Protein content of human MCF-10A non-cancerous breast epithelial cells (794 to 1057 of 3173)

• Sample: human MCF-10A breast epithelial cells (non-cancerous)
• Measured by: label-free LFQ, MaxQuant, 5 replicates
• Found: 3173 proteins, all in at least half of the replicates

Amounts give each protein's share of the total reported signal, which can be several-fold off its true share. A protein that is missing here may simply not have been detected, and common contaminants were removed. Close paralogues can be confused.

Acetyl-CoA acetyltransferase, cytosolic (ACAT2) [Q9BWD1]: 220 ppm; Ubiquitin thioesterase OTUB1 (OTUB1) [Q96FW1]: 220 ppm; 2-oxoglutarate dehydrogenase complex component E1 (OGDH) [Q02218]: 220 ppm; Coatomer subunit delta (ARCN1) [P48444]: 220 ppm; Mitochondrial carrier homolog 2 (MTCH2) [Q9Y6C9]: 220 ppm; Histone-binding protein RBBP4 (RBBP4) [Q09028]: 220 ppm; Heterogeneous nuclear ribonucleoprotein U-like protein 2 (HNRNPUL2) [Q1KMD3]: 220 ppm; Protein arginine N-methyltransferase 1 (PRMT1) [Q99873]: 220 ppm; THO complex subunit 4 (ALYREF) [Q86V81]: 220 ppm; Chromobox protein homolog 3 (CBX3) [Q13185]: 220 ppm.
Epidermal growth factor receptor kinase substrate 8-like protein 2 (EPS8L2) [Q9H6S3]: 220 ppm; 26S proteasome regulatory subunit 6B (PSMC4) [P43686]: 220 ppm; Stomatin-like protein 2, mitochondrial (STOML2) [Q9UJZ1]: 220 ppm; Aspartyl/asparaginyl beta-hydroxylase (ASPH) [Q12797]: 220 ppm; Ubiquilin-1 (UBQLN1) [Q9UMX0]: 220 ppm; Ribosome-binding protein 1 (RRBP1) [Q9P2E9]: 220 ppm; Ras-related protein Rab-3D (RAB3D) [O95716]: 220 ppm; Scaffold attachment factor B2 (SAFB2) [Q14151]: 220 ppm, detected in 3 of 5; Adenylate kinase isoenzyme 1 (AK1) [P00568]: 220 ppm; Coatomer subunit beta' (COPB2) [P35606]: 220 ppm.
Rab GDP dissociation inhibitor alpha (GDI1) [P31150]: 220 ppm; Eukaryotic translation initiation factor 3 subunit C (EIF3C/EIF3CL) [Q99613]: 220 ppm; 26S proteasome non-ATPase regulatory subunit 14 (PSMD14) [O00487]: 220 ppm; Canopy FGF signaling regulator 2 (CNPY2) [F8VXJ7]: 210 ppm; Paxillin (PXN) [P49023]: 210 ppm; BRO1 domain-containing protein BROX (BROX) [Q5VW32]: 210 ppm; Cytochrome c oxidase subunit 1 (MT-CO1) [P00395]: 210 ppm; 26S proteasome non-ATPase regulatory subunit 1 (PSMD1) [Q99460]: 210 ppm; Serine-threonine kinase receptor-associated protein (STRAP) [Q9Y3F4]: 210 ppm; Calumenin (CALU) [O43852]: 210 ppm.
Myosin light chain 3 (MYL3/MYL1) [P08590]: 210 ppm; Persulfide dioxygenase ETHE1, mitochondrial (ETHE1) [O95571]: 210 ppm; Translocon-associated protein subunit delta (SSR4) [P51571]: 210 ppm; Probable ATP-dependent RNA helicase DDX6 (DDX6) [P26196]: 210 ppm; Heterogeneous nuclear ribonucleoprotein H2 (HNRNPH2) [P55795]: 210 ppm; ELAV-like protein 1 (ELAVL1) [Q15717]: 210 ppm; 26S proteasome non-ATPase regulatory subunit 13 (PSMD13) [Q9UNM6]: 210 ppm; Pre-mRNA-processing factor 19 (PRPF19) [Q9UMS4]: 210 ppm; NADH-ubiquinone oxidoreductase 75 kDa subunit, mitochondrial (NDUFS1) [P28331]: 210 ppm; Mucin-21 (MUC21) [Q5SSG8]: 210 ppm.
26S proteasome regulatory subunit 6A (PSMC3) [P17980]: 210 ppm; V-type proton ATPase catalytic subunit A (ATP6V1A) [P38606]: 210 ppm; SUMO-conjugating enzyme UBC9 (UBE2I) [P63279]: 210 ppm; Beta/gamma crystallin domain-containing protein 2 (CRYBG2) [Q8N1P7]: 210 ppm; Septin-11 (SEPTIN11) [Q9NVA2]: 210 ppm; TATA-binding protein-associated factor 2N (TAF15) [Q92804]: 210 ppm; Tropomodulin-3 (TMOD3) [Q9NYL9]: 210 ppm; Cytochrome c oxidase subunit 6B1 (COX6B1) [P14854]: 210 ppm; Eukaryotic translation initiation factor 3 subunit B (EIF3B) [P55884]: 210 ppm; Hypoxia up-regulated protein 1 (HYOU1) [Q9Y4L1]: 210 ppm.
26S proteasome non-ATPase regulatory subunit 3 (PSMD3) [O43242]: 210 ppm; Cystatin-B (CSTB) [P04080]: 210 ppm; Vasodilator-stimulated phosphoprotein (VASP) [P50552]: 210 ppm; Sterol carrier protein 2 (SCP2) [P22307]: 210 ppm; Parathymosin (PTMS) [P20962]: 210 ppm; Rho GTPase-activating protein 1 (ARHGAP1) [Q07960]: 210 ppm; ADP/ATP translocase 1 (SLC25A4) [P12235]: 210 ppm; DnaJ homolog subfamily B member 1 (DNAJB1) [P25685]: 200 ppm; Eukaryotic initiation factor 4A-III (EIF4A3) [P38919]: 200 ppm; Pyridoxal kinase (PDXK) [O00764]: 200 ppm.
Cytochrome c oxidase subunit 5A, mitochondrial (COX5A) [P20674]: 200 ppm; Cytochrome b5 type B (CYB5B) [O43169]: 200 ppm; Integrin alpha-5 (ITGA5) [P08648]: 200 ppm; TAR DNA-binding protein 43 (TARDBP) [Q13148]: 200 ppm; UDP-glucose 4-epimerase (GALE) [Q14376]: 200 ppm; EH domain-containing protein 2 (EHD2) [Q9NZN4]: 200 ppm; 26S proteasome regulatory subunit 4 (PSMC1) [P62191]: 200 ppm; Programmed cell death protein 4 (PDCD4) [Q53EL6]: 200 ppm; Myotrophin (MTPN) [P58546]: 200 ppm; Proteasome subunit beta type-7 (PSMB7) [Q99436]: 200 ppm.
Methionine--tRNA ligase, cytoplasmic (MARS1) [P56192]: 200 ppm; Succinate dehydrogenase cytochrome b560 subunit, mitochondrial (SDHC) [Q99643]: 200 ppm; Eukaryotic translation initiation factor 3 subunit E (EIF3E) [P60228]: 200 ppm; Aminoacyl tRNA synthase complex-interacting multifunctional protein 1 (AIMP1) [Q12904]: 200 ppm; Large ribosomal subunit protein bL12m (MRPL12) [P52815]: 200 ppm; Cytoplasmic dynein 1 intermediate chain 2 (DYNC1I2) [Q13409]: 200 ppm; Cocaine esterase (CES2) [O00748]: 200 ppm; Secretory carrier-associated membrane protein 3 (SCAMP3) [O14828]: 200 ppm; Adenylosuccinate synthetase isozyme 2 (ADSS2) [P30520]: 200 ppm; Golgi reassembly-stacking protein 2 (GORASP2) [Q9H8Y8]: 200 ppm.
Acyl carrier protein, mitochondrial (NDUFAB1) [O14561]: 200 ppm; Afadin (AFDN) [P55196]: 200 ppm; Polyribonucleotide nucleotidyltransferase 1, mitochondrial (PNPT1) [Q8TCS8]: 200 ppm; Malignant T-cell-amplified sequence 1 (MCTS1) [Q9ULC4]: 200 ppm; Eukaryotic translation initiation factor 3 subunit F (EIF3F) [O00303]: 200 ppm; Flavin reductase (NADPH) (BLVRB) [P30043]: 200 ppm; Lamina-associated polypeptide 2, isoform alpha (TMPO) [P42166]: 200 ppm; Involucrin (IVL) [P07476]: 200 ppm; Regulator of chromosome condensation (RCC1) [P18754]: 200 ppm; Dipeptidyl peptidase 3 (DPP3) [Q9NY33]: 200 ppm.
Exportin-1 (XPO1) [O14980]: 200 ppm; Proteasome subunit beta type-5 (PSMB5) [P28074]: 200 ppm; Aldo-keto reductase family 1 member C3 (AKR1C3) [P42330]: 190 ppm; Elongin-C (ELOC) [Q15369]: 190 ppm; Delta-1-pyrroline-5-carboxylate synthase (ALDH18A1) [P54886]: 190 ppm; Importin-7 (IPO7) [O95373]: 190 ppm; ATP-dependent RNA helicase DHX15 (DHX15) [O43143]: 190 ppm; Spermidine synthase (SRM) [P19623]: 190 ppm; Interferon regulatory factor 6 (IRF6) [O14896]: 190 ppm; 26S proteasome regulatory subunit 10B (PSMC6) [P62333]: 190 ppm.
Stomatin (STOM) [P27105]: 190 ppm; 26S proteasome regulatory subunit 8 (PSMC5) [P62195]: 190 ppm; Cadherin-1 (CDH1) [P12830]: 190 ppm; Tyrosine-protein kinase Yes (YES1) [P07947]: 190 ppm; Endoplasmic reticulum resident protein 44 (ERP44) [Q9BS26]: 190 ppm; Caprin-1 (CAPRIN1) [Q14444]: 190 ppm; DNA replication licensing factor MCM7 (MCM7) [P33993]: 190 ppm; Vacuolar protein sorting-associated protein 26A (VPS26A) [O75436]: 190 ppm; RNA-splicing ligase RtcB homolog (RTCB) [Q9Y3I0]: 190 ppm; RNA-binding protein EWS (EWSR1) [Q01844]: 190 ppm.
Surfeit locus protein 4 (SURF4) [O15260]: 190 ppm; Beta-2-microglobulin (B2M) [P61769]: 190 ppm; Cytochrome b-c1 complex subunit Rieske, mitochondrial (UQCRFS1/UQCRFS1P1) [P47985]: 190 ppm; Enoyl-CoA hydratase domain-containing protein 3, mitochondrial (ECHDC3) [Q96DC8]: 190 ppm; Protein transport protein Sec31A (SEC31A) [O94979]: 190 ppm; Torsin-1A-interacting protein 1 (TOR1AIP1) [J3KN66]: 190 ppm; Eukaryotic translation initiation factor 3 subunit I (EIF3I) [Q13347]: 190 ppm; Procollagen-lysine,2-oxoglutarate 5-dioxygenase 1 (PLOD1) [Q02809]: 190 ppm; Nuclear migration protein nudC (NUDC) [Q9Y266]: 190 ppm; Dipeptidyl peptidase 1 (CTSC) [P53634]: 190 ppm.
Thioredoxin-like protein 1 (TXNL1) [O43396]: 190 ppm; Barrier-to-autointegration factor (BANF1) [O75531]: 190 ppm; Calponin-2 (CNN2) [Q99439]: 190 ppm; 5-hydroxymethyl-dUMP N-hydrolase (DNPH1) [O43598]: 190 ppm; Small nuclear ribonucleoprotein-associated proteins B and B' (SNRPB/SNRPN) [P14678]: 190 ppm; Splicing factor 3B subunit 3 (SF3B3) [Q15393]: 190 ppm; Glyoxalase domain-containing protein 4 (GLOD4) [Q9HC38]: 190 ppm; Interleukin-1 receptor antagonist protein (IL1RN) [P18510]: 190 ppm; Splicing factor 1 (SF1) [Q15637]: 190 ppm; Acyl-protein thioesterase 2 (LYPLA2) [O95372]: 190 ppm.
Cytosolic acyl coenzyme A thioester hydrolase (ACOT7) [O00154]: 190 ppm; Programmed cell death protein 6 (PDCD6) [O75340]: 190 ppm; NAD(P) transhydrogenase, mitochondrial (NNT) [Q13423]: 180 ppm; 26S proteasome regulatory subunit 7 (PSMC2) [P35998]: 180 ppm; Protein phosphatase 1 regulatory subunit 14B (PPP1R14B) [Q96C90]: 180 ppm; Glutamine synthetase (GLUL) [P15104]: 180 ppm; Glutamine amidotransferase-like class 1 domain-containing protein 3, mitochondrial (GATD3) [P0DPI2]: 180 ppm; AP-2 complex subunit alpha-1 (AP2A1) [O95782]: 180 ppm; Acidic leucine-rich nuclear phosphoprotein 32 family member E (ANP32E) [Q9BTT0]: 180 ppm; Nucleolar protein 56 (NOP56) [O00567]: 180 ppm.
Endophilin-A2 (SH3GL1) [Q99961]: 180 ppm; Nucleosome assembly protein 1-like 4 (NAP1L4) [Q99733]: 180 ppm; Clathrin interactor 1 isoform 2 (CLINT1) [A0A0S2Z5H3]: 180 ppm; SRA stem-loop-interacting RNA-binding protein, mitochondrial (SLIRP) [Q9GZT3]: 180 ppm; Nucleolar RNA helicase 2 (DDX21) [Q9NR30]: 180 ppm; Tryptophan--tRNA ligase, cytoplasmic (WARS1) [P23381]: 180 ppm; Protein CDV3 homolog (CDV3) [Q9UKY7]: 180 ppm; Nicotinamide N-methyltransferase (NNMT) [P40261]: 180 ppm; Omega-amidase NIT2 (NIT2) [Q9NQR4]: 180 ppm; U1 small nuclear ribonucleoprotein A (SNRPA) [P09012]: 180 ppm.
Testin (TES) [Q9UGI8]: 180 ppm; Myosin-14 (MYH14) [Q7Z406]: 180 ppm, detected in 4 of 5; Aldo-keto reductase family 1 member C1 (AKR1C1) [Q04828]: 180 ppm; 182 kDa tankyrase-1-binding protein (TNKS1BP1) [Q9C0C2]: 180 ppm; Extended synaptotagmin-2 (ESYT2) [A0FGR8]: 180 ppm; Apoptosis-inducing factor 1, mitochondrial (AIFM1) [O95831]: 180 ppm; CYFIP-related Rac1 interactor B (CYRIB) [Q9NUQ9]: 180 ppm; NHL repeat-containing protein 2 (NHLRC2) [Q8NBF2]: 180 ppm; ATP-binding cassette sub-family E member 1 (ABCE1) [P61221]: 180 ppm; Heterogeneous nuclear ribonucleoprotein H3 (HNRNPH3) [P31942]: 180 ppm.
Protein mago nashi homolog 2 (MAGOHB) [Q96A72]: 180 ppm; GMP synthase [glutamine-hydrolyzing] (GMPS) [P49915]: 180 ppm; Ubiquitin-like modifier-activating enzyme 6 (UBA6) [A0AVT1]: 180 ppm; Tripeptidyl-peptidase 1 (TPP1) [O14773]: 180 ppm; Protein NipSnap homolog 1 (NIPSNAP1) [Q9BPW8]: 180 ppm; Glutamine--tRNA ligase (QARS1) [P47897]: 180 ppm; Small COPII coat GTPase SAR1A (SAR1A) [Q9NR31]: 180 ppm; Ubiquitin carboxyl-terminal hydrolase 14 (USP14) [P54578]: 170 ppm; ATP-dependent Clp protease proteolytic subunit, mitochondrial (CLPP) [Q16740]: 170 ppm; ADP-ribosylation factor-like protein 8A (ARL8A) [Q96BM9]: 170 ppm.
Ribosomal L1 domain-containing protein 1 (RSL1D1) [O76021]: 170 ppm; Protein transport protein Sec23A (SEC23A) [Q15436]: 170 ppm; Proline-, glutamic acid- and leucine-rich protein 1 (PELP1) [Q8IZL8]: 170 ppm; CD99 antigen (CD99) [P14209]: 170 ppm; Guanine nucleotide-binding protein G(i) subunit alpha-3 (GNAI3) [P08754]: 170 ppm; Coiled-coil-helix-coiled-coil-helix domain-containing protein 2 (CHCHD2/CHCHD2P9) [Q9Y6H1]: 170 ppm; Thioredoxin-related transmembrane protein 1 (TMX1) [Q9H3N1]: 170 ppm; Serine/threonine-protein kinase PAK 2 (PAK2) [Q13177]: 170 ppm; Dolichyl-diphosphooligosaccharide--protein glycosyltransferase subunit STT3A (STT3A) [P46977]: 170 ppm; EH domain-containing protein 4 (EHD4) [Q9H223]: 170 ppm.
Ferrochelatase, mitochondrial (FECH) [P22830]: 170 ppm; Vesicle-associated membrane protein 3 (VAMP3/VAMP2) [Q15836]: 170 ppm; Calcium/calmodulin-dependent protein kinase type II subunit delta (CAMK2D) [Q13557]: 170 ppm; Peptidyl-prolyl cis-trans isomerase FKBP2 (FKBP2) [P26885]: 170 ppm; U1 small nuclear ribonucleoprotein 70 kDa (SNRNP70) [P08621]: 170 ppm; Serine/threonine-protein phosphatase 2A 55 kDa regulatory subunit B alpha isoform (PPP2R2A) [P63151]: 170 ppm; GTPase KRas (KRAS) [P01116]: 170 ppm; Guanylate-binding protein 1 (GBP1) [P32455]: 170 ppm; CD166 antigen (ALCAM) [Q13740]: 170 ppm; S-phase kinase-associated protein 1 (SKP1) [P63208]: 170 ppm.
Succinate--CoA ligase [GDP-forming] subunit beta, mitochondrial (SUCLG2) [Q96I99]: 170 ppm; Cytochrome b (CYTB) [B2KLH3]: 170 ppm; LIM domain only protein 7 (LMO7) [Q8WWI1]: 170 ppm; Transmembrane 9 superfamily member 2 (TM9SF2) [Q99805]: 170 ppm; Phosphatidylinositol-binding clathrin assembly protein (PICALM) [Q13492]: 170 ppm; Glutathione reductase, mitochondrial (GSR) [P00390]: 170 ppm; Vacuolar protein sorting-associated protein 29 (VPS29) [Q9UBQ0]: 170 ppm; Quinone oxidoreductase (CRYZ) [Q08257]: 170 ppm; Proliferating cell nuclear antigen (PCNA) [P12004]: 170 ppm; Calponin-3 (CNN3) [Q15417]: 170 ppm.
EH domain-containing protein 1 (EHD1) [Q9H4M9]: 170 ppm; Dynamin-2 (DNM2) [P50570]: 170 ppm; Nuclear transport factor 2 (NUTF2) [P61970]: 170 ppm; Reticulon-3 (RTN3) [O95197]: 170 ppm; 6-phosphogluconolactonase (PGLS) [O95336]: 170 ppm; FAST kinase domain-containing protein 4 (TBRG4) [Q969Z0]: 170 ppm; Tissue factor (F3) [P13726]: 170 ppm; Cleavage and polyadenylation specificity factor subunit 6 (CPSF6) [Q16630]: 170 ppm; RNA-binding protein with serine-rich domain 1 (RNPS1) [Q15287]: 170 ppm; Plasma membrane calcium-transporting ATPase 4 (ATP2B4) [P23634]: 170 ppm.
3-hydroxyisobutyrate dehydrogenase, mitochondrial (HIBADH) [P31937]: 170 ppm; Acid ceramidase (ASAH1) [Q13510]: 170 ppm; Phosphoserine aminotransferase (PSAT1) [Q9Y617]: 170 ppm; Jupiter microtubule associated homolog 2 (JPT2) [Q9H910]: 170 ppm; Prostate stem cell antigen (PSCA) [O43653]: 160 ppm; Importin-5 (IPO5) [O00410]: 160 ppm; Eukaryotic translation initiation factor 1A, X-chromosomal (EIF1AX/EIF1AY) [P47813]: 160 ppm; Gamma-interferon-inducible protein 16 (IFI16) [Q16666]: 160 ppm; Adapter SH3BGRL (SH3BGRL) [O75368]: 160 ppm; NEDD8-conjugating enzyme Ubc12 (UBE2M) [P61081]: 160 ppm.
Apoptosis inhibitor 5 (API5) [Q9BZZ5]: 160 ppm; Tumor protein D52 (TPD52) [P55327]: 160 ppm; Mitochondrial antiviral-signaling protein (MAVS) [Q7Z434]: 160 ppm; Myosin-10 (MYH10) [P35580]: 160 ppm; mRNA cap guanine-N(7) methyltransferase (RNMT) [O43148]: 160 ppm; Heterogeneous nuclear ribonucleoprotein A3 (HNRPA3) [B4DDB6]: 160 ppm; Protein transport protein Sec61 subunit beta (SEC61B) [P60468]: 160 ppm; Eukaryotic translation initiation factor 5B (EIF5B) [O60841]: 160 ppm; Drebrin-like protein (DBNL) [Q9UJU6]: 160 ppm; Glycerol-3-phosphate dehydrogenase, mitochondrial (GPD2) [P43304]: 160 ppm.
Ras-related protein Rab-5C (RAB5C) [P51148]: 160 ppm; UDP-glucose:glycoprotein glucosyltransferase 1 (UGGT1) [Q9NYU2]: 160 ppm; Alanine--tRNA ligase, cytoplasmic (AARS1) [P49588]: 160 ppm; Laminin subunit gamma-2 (LAMC2) [Q13753]: 160 ppm; Copine-1 (CPNE1) [Q99829]: 160 ppm; Tropomyosin alpha-1 chain (TPM1) [P09493]: 160 ppm; N-alpha-acetyltransferase 15, NatA auxiliary subunit (NAA15) [Q9BXJ9]: 160 ppm; Adipocyte plasma membrane-associated protein (APMAP) [Q9HDC9]: 160 ppm; Programmed cell death protein 10 (PDCD10) [Q9BUL8]: 160 ppm; Platelet-activating factor acetylhydrolase IB subunit beta (PAFAH1B1) [P43034]: 160 ppm.
Elongin-B (ELOB) [Q15370]: 160 ppm; Importin subunit alpha-7 (KPNA6/KPNA5) [O60684]: 160 ppm; Nucleolar protein 58 (NOP58) [Q9Y2X3]: 160 ppm; Signal transducer and activator of transcription 3 (STAT3) [P40763]: 160 ppm; Retinoic acid-induced protein 3 (GPRC5A) [Q8NFJ5]: 160 ppm; Programmed cell death protein 5 (PDCD5) [O14737]: 160 ppm; Succinate--CoA ligase [ADP-forming] subunit beta, mitochondrial (SUCLA2) [Q9P2R7]: 160 ppm; ATPase family AAA domain-containing protein 3A (ATAD3A) [Q9NVI7]: 160 ppm; Annexin A7 (ANXA7) [P20073]: 160 ppm; Membrane-associated progesterone receptor component 2 (PGRMC2) [O15173]: 160 ppm.
WD repeat-containing protein 5 (WDR5) [P61964]: 160 ppm; PDZ and LIM domain protein 5 (PDLIM5) [Q96HC4]: 160 ppm; General transcription factor II-I (GTF2I) [P78347]: 160 ppm; Heterochromatin protein 1-binding protein 3 (HP1BP3) [Q5SSJ5]: 160 ppm; Heme-binding protein 2 (HEBP2) [Q9Y5Z4]: 160 ppm; Eukaryotic translation initiation factor 3 subunit G (EIF3G) [O75821]: 160 ppm; NAD-dependent malic enzyme, mitochondrial (ME2) [P23368]: 160 ppm; Antileukoproteinase (SLPI) [P03973]: 160 ppm; Metallothionein-1E (MT1E) [P04732]: 160 ppm; D-3-phosphoglycerate dehydrogenase (PHGDH) [O43175]: 160 ppm.
AP-2 complex subunit mu (AP2M1) [Q96CW1]: 160 ppm; Protein TFG (TFG) [Q92734]: 160 ppm; DAZ-associated protein 1 (DAZAP1) [Q96EP5]: 160 ppm; Chromatin target of PRMT1 protein (CHTOP) [Q9Y3Y2]: 160 ppm.